== Arabidopsis thaliana RPP1A Large ribosomal subunit protein P1w [Q8LCW9] ==

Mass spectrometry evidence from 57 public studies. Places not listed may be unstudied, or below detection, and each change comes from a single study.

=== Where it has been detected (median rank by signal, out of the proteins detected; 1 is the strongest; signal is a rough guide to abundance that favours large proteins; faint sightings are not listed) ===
whole plant | no. 560 of 4600 (5 studies, 160 to 3500)
cell suspension culture | no. 650 of 4800 (1 study)
rosette | no. 610 of 3800 (3 studies, 480 to 860)
shoot | no. 690 of 4400 (5 studies, 590 to 2400)
seed | no. 980 of 7800 (1 study)
leaf | no. 680 of 2700 (10 studies, middle half 370 to 1000)
embryo | no. 670 of 1900 (1 study)
root | no. 1300 of 5700 (6 studies, 170 to 2700)
leaf epidermis | no. 1200 of 3700 (1 study)
cultured cells | no. 1500 of 5100 (2 studies, 850 to 2200)
seedling | no. 1400 of 4000 (17 studies, middle half 880 to 1700)
leaf epidermis (Arabidopsis thaliana with Fusarium graminearum) | no. 1500 of 3600 (1 study)
seedling (Arabidopsis thaliana with Actinacidiphila cocklensis) | no. 1600 of 2400 (1 study)

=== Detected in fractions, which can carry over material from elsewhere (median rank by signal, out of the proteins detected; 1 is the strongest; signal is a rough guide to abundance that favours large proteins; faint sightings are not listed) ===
cell suspension culture, soluble fraction | no. 87 of 6000 (1 study)
hypocotyl, membranes | no. 130 of 910 (1 study)
leaf, membranes | no. 250 of 2000 (2 studies, 160 to 340)
inflorescence, nuclei-enriched extract | no. 360 of 3200 (1 study)
hypocotyl, cytosol | no. 360 of 2900 (1 study)
cultured cells, clathrin-coated vesicles | no. 400 of 3400 (1 study)
leaf, thylakoid membranes | no. 470 of 2000 (1 study)
leaf, cell wall | no. 620 of 2300 (1 study)
root, plasma membrane | no. 1000 of 4800 (1 study)

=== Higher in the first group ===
72 h white light vs 0 h (etiolated) [whole seedlings of Arabidopsis thaliana Col-0 grown 3 days in the dark]: 2.2× (n=3)
96 h white light vs 0 h (etiolated) [whole seedlings of Arabidopsis thaliana Col-0 grown 3 days in the dark]: 2.2× (n=3)
150 mM NaCl for 2 days vs untreated, in Col-0 [seedlings of Arabidopsis thaliana Col-0]: 1.8× (n=3)
lon1-1 mutant vs wild type Col-0 [8-day-old dark-grown seedlings of Arabidopsis thaliana]: 2× (n=3)

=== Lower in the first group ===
phosphate vs phosphite [Arabidopsis thaliana suspension cell cultures]: 2× (n=4)
chs5 mutant vs Col-0 wild type, both mock-inoculated [axenic Arabidopsis thaliana seedlings grown in vitro for 24 days]: 2.1× (n=3)

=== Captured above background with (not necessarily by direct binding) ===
SPL-GFP anti-GFP pull-down vs input [anti-GFP pull-downs from nuclear extracts of induced inflorescences of Arabidopsis thaliana pSPL:SPL-GFP pAP1:AP1-GR ap1 cal plants at 9 days after induction vs nuclear extracts of induced inflorescences of Arabidopsis thaliana pSPL:SPL-GFP pAP1:AP1-GR ap1 cal plants at 9 days after induction]: 5.3× (n=4)